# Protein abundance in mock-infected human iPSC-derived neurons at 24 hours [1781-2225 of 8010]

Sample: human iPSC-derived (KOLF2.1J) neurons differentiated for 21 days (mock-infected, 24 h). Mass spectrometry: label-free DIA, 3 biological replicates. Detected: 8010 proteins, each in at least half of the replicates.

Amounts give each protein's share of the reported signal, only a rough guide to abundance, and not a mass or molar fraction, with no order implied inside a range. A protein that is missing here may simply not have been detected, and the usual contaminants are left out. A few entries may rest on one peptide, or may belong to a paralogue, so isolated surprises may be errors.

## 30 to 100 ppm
- AASS (Alpha-aminoadipic semialdehyde synthase, mitochondrial)
- ABCE1 (ATP-binding cassette sub-family E member 1)
- ABI1 (Abl interactor 1)
- ACAA1 (3-ketoacyl-CoA thiolase, peroxisomal)
- ACAD9 (Complex I assembly factor ACAD9, mitochondrial)
- ACADVL (Very long-chain specific acyl-CoA dehydrogenase, mitochondrial)
- ACOT1/ACOT2 (Acyl-coenzyme A thioesterase 1)
- ACSL1 (Long-chain-fatty-acid--CoA ligase 1)
- ACSS2 (Acetyl-coenzyme A synthetase, cytoplasmic)
- ACYP2 (Acylphosphatase-2)
- ADD3 (Gamma-adducin)
- ADK (Adenosine kinase)
- ADPRS (ADP-ribosylhydrolase ARH3)
- ADRM1 (Proteasomal ubiquitin receptor ADRM1)
- ADSL (Adenylosuccinate lyase)
- AGAP1 (Arf-GAP with GTPase, ANK repeat and PH domain-containing protein 1)
- AGL (Glycogen debranching enzyme)
- AGPAT4 (1-acyl-sn-glycerol-3-phosphate acyltransferase delta)
- AGTPBP1 (Cytosolic carboxypeptidase 1)
- AKT1 (RAC-alpha serine/threonine-protein kinase)
- ANKMY2 (Ankyrin repeat and MYND domain-containing protein 2)
- ANXA6 (Annexin A6)
- ANXA7 (Annexin A7)
- APLP2 (Amyloid beta precursor like protein 2)
- APOOL (MICOS complex subunit MIC27)
- ARFGAP1 (ADP-ribosylation factor GTPase-activating protein 1)
- ARFGAP2 (ADP-ribosylation factor GTPase-activating protein 2)
- ARHGAP21 (Rho GTPase-activating protein 21)
- ARL2 (ADP-ribosylation factor-like protein 2)
- ARMC10 (Armadillo repeat-containing protein 10)
- ARMC6 (Armadillo repeat-containing protein 6)
- ARPP19 (cAMP-regulated phosphoprotein 19)
- ARSA (Arylsulfatase A)
- ARVCF (Splicing regulator ARVCF)
- ASAP1 (Arf-GAP with SH3 domain, ANK repeat and PH domain-containing protein 1)
- ASIC1 (Acid-sensing ion channel 1)
- ATG3 (Ubiquitin-like-conjugating enzyme ATG3)
- ATG4B (Cysteine protease ATG4B)
- ATP2B4 (Plasma membrane calcium-transporting ATPase 4)
- ATXN7L3B (Ataxin-7-like protein 3B)
- BAG6 (Large proline-rich protein BAG6)
- BCS1L (Mitochondrial chaperone BCS1)
- BRAF (Serine/threonine-protein kinase B-raf)
- BTF3 (Transcription factor BTF3)
- C11orf68 (UPF0696 protein C11orf68)
- C2CD5 (C2 domain-containing protein 5)
- C3 (Complement C3)
- C8orf82 (UPF0598 protein C8orf82)
- CACNA2D2 (Voltage-dependent calcium channel subunit alpha-2/delta-2)
- CACNB3 (Voltage-dependent L-type calcium channel subunit beta-3)
- CALU (Calumenin)
- CAMK2A (Calcium/calmodulin-dependent protein kinase type II subunit alpha)
- CAMK2D (Calcium/calmodulin-dependent protein kinase type II subunit delta)
- CAMKK2 (Calcium/calmodulin-dependent protein kinase kinase 2)
- CAMSAP2 (Calmodulin-regulated spectrin-associated protein 2)
- CAPN5 (Calpain-5)
- CARS2 (Probable cysteine--tRNA ligase, mitochondrial)
- CBL (E3 ubiquitin-protein ligase CBL)
- CBLB (E3 ubiquitin-protein ligase CBL-B)
- CBS (Cystathionine beta-synthase)
- CBX3 (Chromobox protein homolog 3)
- CDC5L (Cell division cycle 5-like protein)
- CDH4 (Cadherin-4)
- CELF3/CELF4 (CUGBP Elav-like family member 3)
- CEP41 (Centrosomal protein of 41 kDa)
- CEPT1 (Choline/ethanolaminephosphotransferase 1)
- CERS6 (Ceramide synthase 6)
- CHAT (Choline O-acetyltransferase)
- CHD4 (Chromodomain-helicase-DNA-binding protein 4)
- CHLSN (Protein cholesin)
- CHMP1A (Charged multivesicular body protein 1a)
- CHMP5 (Charged multivesicular body protein 5)
- CHTOP (Chromatin target of PRMT1 protein)
- CIAPIN1 (Anamorsin)
- CLCN3 (H(+)/Cl(-) exchange transporter 3)
- CLCN6 (H(+)/Cl(-) exchange transporter 6)
- CLPP (ATP-dependent Clp protease proteolytic subunit, mitochondrial)
- CLUH (Clustered mitochondria protein homolog)
- CNOT1 (CCR4-NOT transcription complex subunit 1)
- CNTNAP2 (Contactin-associated protein-like 2)
- COPG1 (Coatomer subunit gamma-1)
- COX7C (Cytochrome c oxidase subunit 7C, mitochondrial)
- CPD (Carboxypeptidase D)
- CPOX (Oxygen-dependent coproporphyrinogen-III oxidase, mitochondrial)
- CPT2 (Carnitine O-palmitoyltransferase 2, mitochondrial)
- CRYZ (Quinone oxidoreductase)
- CTNNBL1 (Beta-catenin-like protein 1)
- CUL1 (Cullin-1)
- CYB5B (Cytochrome b5 type B)
- CZIB (CXXC motif containing zinc binding protein)
- DARS2 (Aspartate--tRNA ligase, mitochondrial)
- DBI (Acyl-CoA-binding protein)
- DCAF7 (DDB1- and CUL4-associated factor 7)
- DCLK2 (Serine/threonine-protein kinase DCLK2)
- DCTN2 (Dynactin subunit 2)
- DDI2 (Protein DDI1 homolog 2)
- DDX42 (ATP-dependent RNA helicase DDX42)
- DHX36 (ATP-dependent DNA/RNA helicase DHX36)
- DIAPH1 (Protein diaphanous homolog 1)
- DICER1 (Endoribonuclease Dicer)
- DIP2C (Disco-interacting protein 2 homolog C)
- DIS3L2 (DIS3-like exonuclease 2)
- DKC1 (H/ACA ribonucleoprotein complex subunit DKC1)
- DMTN (Dematin)
- DNAJB6/DNAJB7/DNAJB3 (DnaJ homolog subfamily B member 6)
- DOCK7 (Dedicator of cytokinesis protein 7)
- DOLPP1 (Dolichyldiphosphatase 1)
- DRG1 (Developmentally-regulated GTP-binding protein 1)
- DST (Dystonin)
- DTX3 (Probable E3 ubiquitin-protein ligase DTX3)
- DTYMK (Thymidylate kinase)
- ECPAS (Proteasome adapter and scaffold protein ECM29)
- EDC3 (Enhancer of mRNA-decapping protein 3)
- EFHD2 (EF-hand domain-containing protein D2)
- EFNB3 (Ephrin-B3)
- EHD4/EHD3 (EH domain-containing protein 4)
- EIF2B4 (Translation initiation factor eIF2B subunit delta)
- EIF3J (Eukaryotic translation initiation factor 3 subunit J)
- EIF3K (Eukaryotic translation initiation factor 3 subunit K)
- EIF4G3 (Eukaryotic translation initiation factor 4 gamma 3)
- EIF5B (Eukaryotic translation initiation factor 5B)
- ELMO2 (Engulfment and cell motility protein 2)
- ELOVL5 (Very long chain fatty acid elongase 5)
- EMC7 (Endoplasmic reticulum membrane protein complex subunit 7)
- EML1 (Echinoderm microtubule-associated protein-like 1)
- EPHB3 (Ephrin type-B receptor 3)
- EPS15L1 (Epidermal growth factor receptor substrate 15-like 1)
- EXOC3 (Exocyst complex component 3)
- EXOC5 (Exocyst complex component 5)
- EXOC7 (Exocyst complex component 7)
- EXOG (Nuclease EXOG, mitochondrial)
- FAF1 (FAS-associated factor 1)
- FAM162A (Protein FAM162A)
- FBL (rRNA 2'-O-methyltransferase fibrillarin)
- FBXO41 (F-box only protein 41)
- FEN1 (Flap endonuclease 1)
- FHL1 (Four and a half LIM domains protein 1)
- FIBP (Acidic fibroblast growth factor intracellular-binding protein)
- FKBP8 (Peptidyl-prolyl cis-trans isomerase FKBP8)
- FNTA (Protein farnesyltransferase/geranylgeranyltransferase type-1 subunit alpha)
- FSD1L (FSD1-like protein)
- FUBP1 (Far upstream element-binding protein 1)
- FXR2 (RNA-binding protein FXR2)
- FYTTD1 (UAP56-interacting factor)
- GABARAPL1 (Gamma-aminobutyric acid receptor-associated protein-like 1)
- GABRA3 (Gamma-aminobutyric acid receptor subunit alpha-3)
- GADD45GIP1 (Large ribosomal subunit protein mL64)
- GCN1 (Stalled ribosome sensor GCN1)
- GET4 (Golgi to ER traffic protein 4 homolog)
- GFM1 (Elongation factor G, mitochondrial)
- GGA1 (ADP-ribosylation factor-binding protein GGA1)
- GGPS1 (Geranylgeranyl pyrophosphate synthase)
- GHITM (Growth hormone-inducible transmembrane protein)
- GIT1 (ARF GTPase-activating protein GIT1)
- GMDS (GDP-mannose 4,6 dehydratase)
- GMPPB (Mannose-1-phosphate guanylyltransferase catalytic subunit beta)
- GMPR2 (GMP reductase 2)
- GPAA1 (GPI-anchor transamidase component GPAA1)
- GPM6A (Neuronal membrane glycoprotein M6-a)
- GRIP1 (Glutamate receptor-interacting protein 1)
- GRK3/GRK2 (G protein-coupled receptor kinase 3)
- GRK5 (G protein-coupled receptor kinase 5)
- GTF2F1 (General transcription factor IIF subunit 1)
- GTF2F2 (General transcription factor IIF subunit 2)
- HABP4 (Intracellular hyaluronan-binding protein 4)
- HARS2 (Histidine--tRNA ligase, mitochondrial)
- HCFC1 (Host cell factor 1)
- HDHD5 (Haloacid dehalogenase-like hydrolase domain-containing 5)
- HECW1 (E3 ubiquitin-protein ligase HECW1)
- HID1 (Protein HID1)
- HINT2 (Adenosine 5'-monophosphoramidase HINT2)
- HMGB2 (High mobility group protein B2)
- HMOX2 (Heme oxygenase 2)
- HSD17B7 (3-keto-steroid reductase/17-beta-hydroxysteroid dehydrogenase 7)
- IDH3B (Isocitrate dehydrogenase [NAD] subunit beta, mitochondrial)
- IER3IP1 (Immediate early response 3-interacting protein 1)
- IGF2R (Cation-independent mannose-6-phosphate receptor)
- IK (Protein Red)
- IMPDH1 (Inosine-5'-monophosphate dehydrogenase 1)
- INS/INS-IGF2 (Insulin)
- IPO4 (Importin-4)
- IQSEC1 (IQ motif and SEC7 domain-containing protein 1)
- ISOC2 (Isochorismatase domain-containing protein 2)
- IST1 (IST1 homolog)
- ITFG1 (T-cell immunomodulatory protein)
- ITSN1 (Intersectin-1)
- IVD (Isovaleryl-CoA dehydrogenase, mitochondrial)
- JPT1 (Jupiter microtubule associated homolog 1)
- JUP (Junction plakoglobin)
- KCNQ2 (Potassium voltage-gated channel subfamily KQT member 2)
- KIAA0513 (Uncharacterized protein KIAA0513)
- KIAA0930 (Uncharacterized protein KIAA0930)
- KIF3B (Kinesin-like protein KIF3B)
- KIF5A (Kinesin heavy chain isoform 5A)
- KIFAP3/UFL1 (Kinesin-associated protein 3)
- KPNA1 (Importin subunit alpha-5)
- LAMTOR2 (Ragulator complex protein LAMTOR2)
- LAMTOR3 (Ragulator complex protein LAMTOR3)
- LARS2 (Leucine--tRNA ligase, mitochondrial)
- LGALSL (Galectin-related protein)
- LIN7C (Protein lin-7 homolog C)
- LLGL1 (Lethal(2) giant larvae protein homolog 1)
- LRSAM1 (E3 ubiquitin-protein ligase LRSAM1)
- LSM14A (Protein LSM14 homolog A)
- LSM2 (U6 snRNA-associated Sm-like protein LSm2)
- LSM3 (U6 snRNA-associated Sm-like protein LSm3)
- MADD (MAP kinase-activating death domain protein)
- MAOA (Amine oxidase [flavin-containing] A)
- MAPK10 (Mitogen-activated protein kinase 10)
- MAPK8IP3 (C-Jun-amino-terminal kinase-interacting protein 3)
- MARCHF5 (E3 ubiquitin-protein ligase MARCHF5)
- MAST1 (Microtubule-associated serine/threonine-protein kinase 1)
- MBLAC2 (Acyl-coenzyme A thioesterase MBLAC2)
- MECP2 (Methyl-CpG-binding protein 2)
- METAP1 (Methionine aminopeptidase 1)
- MICAL1 ([F-actin]-monooxygenase MICAL1)
- MOB1B/MOB1A (MOB kinase activator 1B)
- MOB4 (MOB-like protein phocein)
- MRPL1 (Large ribosomal subunit protein uL1m)
- MRPL11 (Large ribosomal subunit protein uL11m)
- MRPL16 (Large ribosomal subunit protein uL16m)
- MRPL17 (Large ribosomal subunit protein bL17m)
- MRPL19 (Large ribosomal subunit protein bL19m)
- MRPL22 (Large ribosomal subunit protein uL22m)
- MRPL24 (Large ribosomal subunit protein uL24m)
- MRPL37 (Large ribosomal subunit protein mL37)
- MRPL41 (Large ribosomal subunit protein mL41)
- MRPL47 (Large ribosomal subunit protein uL29m)
- MRPS17 (Small ribosomal subunit protein uS17m)
- MRPS18B (Small ribosomal subunit protein mS40)
- MRPS22 (Small ribosomal subunit protein mS22)
- MRPS28 (Small ribosomal subunit protein bS1m)
- MRPS34 (Small ribosomal subunit protein mS34)
- MRPS9 (Small ribosomal subunit protein uS9m)
- MSH2 (DNA mismatch repair protein Msh2)
- MSI2 (RNA-binding protein Musashi homolog 2)
- MTAP (S-methyl-5'-thioadenosine phosphorylase)
- MTFR1L (Mitochondrial fission regulator 1-like)
- MTMR2 (Phosphatidylinositol-3,5-bisphosphate 3-phosphatase MTMR2)
- MVB12B (Multivesicular body subunit 12B)
- MYL6 (Myosin light polypeptide 6)
- NASP (Nuclear autoantigenic sperm protein)
- NCALD (Neurocalcin-delta)
- NDUFA2 (NADH dehydrogenase [ubiquinone] 1 alpha subcomplex subunit 2)
- NDUFA5 (NADH dehydrogenase [ubiquinone] 1 alpha subcomplex subunit 5)
- NDUFA6 (NADH dehydrogenase [ubiquinone] 1 alpha subcomplex subunit 6)
- NDUFA7 (NADH dehydrogenase [ubiquinone] 1 alpha subcomplex subunit 7)
- NDUFA8 (NADH dehydrogenase [ubiquinone] 1 alpha subcomplex subunit 8)
- NDUFB7 (NADH dehydrogenase [ubiquinone] 1 beta subcomplex subunit 7)
- NDUFB9 (NADH dehydrogenase [ubiquinone] 1 beta subcomplex subunit 9)
- NDUFV2 (NADH dehydrogenase [ubiquinone] flavoprotein 2, mitochondrial)
- NHLRC2 (NHL repeat-containing protein 2)
- NIT2 (Omega-amidase NIT2)
- NLGN4X/NLGN4Y (Neuroligin-4, X-linked)
- NME3 (Nucleoside diphosphate kinase 3)
- NOLC1 (Nucleolar and coiled-body phosphoprotein 1)
- NOP56 (Nucleolar protein 56)
- NRCAM (Neuronal cell adhesion molecule)
- NRDC (Nardilysin)
- NRXN1 (Neurexin-1)
- NUDCD1 (NudC domain-containing protein 1)
- NUDT16L1 (Tudor-interacting repair regulator protein)
- NUDT5 (ADP-sugar pyrophosphatase)
- NUMA1 (Nuclear mitotic apparatus protein 1)
- OSBPL9 (Oxysterol-binding protein-related protein 9)
- PALM (Paralemmin-1)
- PANX1 (Pannexin-1)
- PCBP4 (Poly(rC)-binding protein 4)
- PCDH1 (Protocadherin-1)
- PCSK1 (Neuroendocrine convertase 1)
- PDCD6 (Programmed cell death protein 6)
- PDE12 (2',5'-phosphodiesterase 12)
- PDE2A (cGMP-dependent 3',5'-cyclic phosphodiesterase)
- PDHX (Pyruvate dehydrogenase protein X component, mitochondrial)
- PDP1 ([Pyruvate dehydrogenase [acetyl-transferring]]-phosphatase 1, mitochondrial)
- PGAM2 (Phosphoglycerate mutase 2)
- PHF5A (PHD finger-like domain-containing protein 5A)
- PHPT1 (14 kDa phosphohistidine phosphatase)
- PIGK (GPI-anchor transamidase)
- PIGS (GPI-anchor transamidase component PIGS)
- PIP5K1C (Phosphatidylinositol 4-phosphate 5-kinase type-1 gamma)
- PITPNB (Phosphatidylinositol transfer protein beta isoform)
- PKN1 (Serine/threonine-protein kinase N1)
- PLXNA2 (Plexin-A2)
- PMPCA (Mitochondrial-processing peptidase subunit alpha)
- PMPCB (Mitochondrial-processing peptidase subunit beta)
- PNN (Pinin)
- PNPT1 (Polyribonucleotide nucleotidyltransferase 1, mitochondrial)
- POLDIP2 (Polymerase delta-interacting protein 2)
- PPCS (Phosphopantothenate--cysteine ligase)
- PPM1G (Protein phosphatase 1G)
- PPOX (Protoporphyrinogen oxidase)
- PPP1R21 (Protein phosphatase 1 regulatory subunit 21)
- PPP2R2D (Serine/threonine-protein phosphatase 2A 55 kDa regulatory subunit B delta isoform)
- PPP3CC (Serine/threonine-protein phosphatase 2B catalytic subunit gamma isoform)
- PPT1 (Palmitoyl-protein thioesterase 1)
- PQBP1 (Polyglutamine-binding protein 1)
- PRKAB1 (5'-AMP-activated protein kinase subunit beta-1)
- PRKCD (Protein kinase C delta type)
- PRNP (Major prion protein)
- PRPF40A (Pre-mRNA-processing factor 40 homolog A)
- PRPF6 (Pre-mRNA-processing factor 6)
- PRRT2 (Proline-rich transmembrane protein 2)
- PRUNE1 (Exopolyphosphatase PRUNE1)
- PTDSS1 (Phosphatidylserine synthase 1)
- PTPN9 (Tyrosine-protein phosphatase non-receptor type 9)
- PTPRF (Receptor-type tyrosine-protein phosphatase F)
- PUDP (Pseudouridine-5'-phosphatase)
- RAB22A/RAB31 (Ras-related protein Rab-22A)
- RAB3GAP1 (Rab3 GTPase-activating protein catalytic subunit)
- RAB9A/RAB9B (Ras-related protein Rab-9A)
- RABGGTB (Geranylgeranyl transferase type-2 subunit beta)
- RABIF (Guanine nucleotide exchange factor MSS4)
- RALGAPB (Ral GTPase-activating protein subunit beta)
- RANGAP1 (Ran GTPase-activating protein 1)
- RAP1A (Ras-related protein Rap-1A)
- RAP2A (Ras-related protein Rap-2a)
- RASA1 (Ras GTPase-activating protein 1)
- RBM12 (RNA-binding protein 12)
- RBX1 (E3 ubiquitin-protein ligase RBX1)
- RCC2 (Protein RCC2)
- RELCH (RAB11-binding protein RELCH)
- REM2 (GTP-binding protein REM 2)
- RETREG3 (Reticulophagy regulator 3)
- RHBDD2 (Rhomboid domain-containing protein 2)
- RNF7 (RING-box protein 2)
- RNPEP (Aminopeptidase B)
- ROBO2 (Roundabout homolog 2)
- RPL39P5/RPL39 (Putative ribosomal protein eL39-like 5)
- RSL1D1 (Ribosomal L1 domain-containing protein 1)
- SBF1 (Myotubularin-related protein 5)
- SCAMP3 (Secretory carrier-associated membrane protein 3)
- SCD5 (Stearoyl-CoA desaturase 5)
- SCN3B (Sodium channel regulatory subunit beta-3)
- SCN4A/SCN1A/SCN8A/… (Sodium channel protein type 4 subunit alpha)
- SCP2 (Sterol carrier protein 2)
- SEC24B (Protein transport protein Sec24B)
- SEC62 (Translocation protein SEC62)
- SELENOH (Selenoprotein H)
- SEMA4C (Semaphorin-4C)
- SEPTIN8 (Septin-8)
- SEZ6L2 (Seizure 6-like protein 2)
- SF3A2 (Splicing factor 3A subunit 2)
- SF3A3 (Splicing factor 3A subunit 3)
- SF3B6 (Splicing factor 3B subunit 6)
- SH3GLB2 (Endophilin-B2)
- SKIC8 (Superkiller complex protein 8)
- SKP1 (S-phase kinase-associated protein 1)
- SLC12A2 (Solute carrier family 12 member 2)
- SLC1A2 (Excitatory amino acid transporter 2)
- SLC22A17 (Solute carrier family 22 member 17)
- SLC27A4 (Long-chain fatty acid transport protein 4)
- SLC29A1 (Equilibrative nucleoside transporter 1)
- SLC30A9 (Proton-coupled zinc antiporter SLC30A9, mitochondrial)
- SLC4A8 (Electroneutral sodium bicarbonate exchanger 1)
- SLC5A6 (Sodium-dependent multivitamin transporter)
- SLC7A1 (High affinity cationic amino acid transporter 1)
- SLIRP (SRA stem-loop-interacting RNA-binding protein, mitochondrial)
- SLK (STE20-like serine/threonine-protein kinase)
- SMAD1/SMAD9 (Mothers against decapentaplegic homolog 1)
- SMAD3/SMAD2 (Mothers against decapentaplegic homolog 3)
- SMAP2 (Stromal membrane-associated protein 2)
- SMARCA5/SMARCA1 (SWI/SNF-related matrix-associated actin-dependent regulator of chromatin subfamily A member 5)
- SMARCB1 (SWI/SNF-related matrix-associated actin-dependent regulator of chromatin subfamily B member 1)
- SMYD3 (Histone-lysine N-methyltransferase SMYD3)
- SNRPF (Small nuclear ribonucleoprotein F)
- SNX18 (Sorting nexin-18)
- SNX27 (Sorting nexin-27)
- SPAST (Spastin)
- SPIN1 (Spindlin-1)
- SPRYD4 (SPRY domain-containing protein 4)
- SRGAP3 (SLIT-ROBO Rho GTPase-activating protein 3)
- SRP54 (Signal recognition particle subunit SRP54)
- SRP72 (Signal recognition particle subunit SRP72)
- SRPRB (Signal recognition particle receptor subunit beta)
- SRR (Serine racemase)
- SRRM2 (Serine/arginine repetitive matrix protein 2)
- SRRT (Serrate RNA effector molecule homolog)
- SRSF5 (Serine/arginine-rich splicing factor 5)
- STAU2 (Double-stranded RNA-binding protein Staufen homolog 2)
- STRN3 (Striatin-3)
- STUB1 (E3 ubiquitin-protein ligase CHIP)
- STX7 (Syntaxin-7)
- SULT4A1 (Sulfotransferase 4A1)
- SYT5 (Synaptotagmin-5)
- TANC2 (Protein TANC2)
- TBC1D13 (TBC1 domain family member 13)
- TBCC (Tubulin-specific chaperone C)
- TBCD (Tubulin-specific chaperone D)
- TCEA1/TCEA2 (Transcription elongation factor A protein 1)
- TCOF1 (Treacle protein)
- TENM4 (Teneurin-4)
- THOC3 (THO complex subunit 3)
- THSD7A (Thrombospondin type-1 domain-containing protein 7A)
- THYN1 (Thymocyte nuclear protein 1)
- TLE3/TLE2/TLE1/… (Transducin-like enhancer protein 3)
- TM7SF2 (Delta(14)-sterol reductase TM7SF2)
- TM9SF3 (Transmembrane 9 superfamily member 3)
- TM9SF4 (Transmembrane 9 superfamily member 4)
- TMCO1 (Calcium load-activated calcium channel)
- TMED4 (Transmembrane emp24 domain-containing protein 4)
- TMED5 (Transmembrane emp24 domain-containing protein 5)
- TMED8 (Protein TMED8)
- TMEM63B (Mechanosensitive cation channel TMEM63B)
- TMOD1 (Tropomodulin-1)
- TMX1 (Thioredoxin-related transmembrane protein 1)
- TMX3 (Protein disulfide-isomerase TMX3)
- TNPO3 (Transportin-3)
- TRAPPC4 (Trafficking protein particle complex subunit 4)
- TRIM46 (Tripartite motif-containing protein 46)
- TSPAN31/TSPAN13 (Tetraspanin-31)
- TTBK1 (Tau-tubulin kinase 1)
- TTC5 (Tetratricopeptide repeat protein 5)
- TTLL12 (Tubulin--tyrosine ligase-like protein 12)
- UBE2E1 (Ubiquitin-conjugating enzyme E2 E1)
- UBE2Q1 (Ubiquitin-conjugating enzyme E2 Q1)
- UBE2Z (Ubiquitin-conjugating enzyme E2 Z)
- UBR4 (E3 ubiquitin-protein ligase UBR4)
- UCHL5 (Ubiquitin carboxyl-terminal hydrolase isozyme L5)
- UMPS (Uridine 5'-monophosphate synthase)
- UNC119B/UNC119 (Protein unc-119 homolog B)
- UNC13A (Protein unc-13 homolog A)
- UROD (Uroporphyrinogen decarboxylase)
- USP10 (Ubiquitin carboxyl-terminal hydrolase 10)
- USP11 (Ubiquitin carboxyl-terminal hydrolase 11)
- VANGL2 (Vang-like protein 2)
- VGF (Neurosecretory protein VGF)
- VIPAS39 (Spermatogenesis-defective protein 39 homolog)
- VPS11 (Vacuolar protein sorting-associated protein 11 homolog)
- VPS16 (Vacuolar protein sorting-associated protein 16 homolog)
- VPS33A (Vacuolar protein sorting-associated protein 33A)
- VPS36 (Vacuolar protein-sorting-associated protein 36)
- VPS4B (Vacuolar protein sorting-associated protein 4B)
- VPS51 (Vacuolar protein sorting-associated protein 51 homolog)
- VSNL1 (Visinin-like protein 1)
- WASF1 (Actin-binding protein WASF1)
- WDR18 (WD repeat-containing protein 18)
- WDR48 (WD repeat-containing protein 48)
- WIPF2 (WAS/WASL-interacting protein family member 2)
- WIPI2 (WD repeat domain phosphoinositide-interacting protein 2)
- WNK2 (Serine/threonine-protein kinase WNK2)
- XPO5 (Exportin-5)
- XPO7 (Exportin-7)
- XPR1 (Solute carrier family 53 member 1)
- YTHDF1/YTHDF3 (YTH domain-containing family protein 1)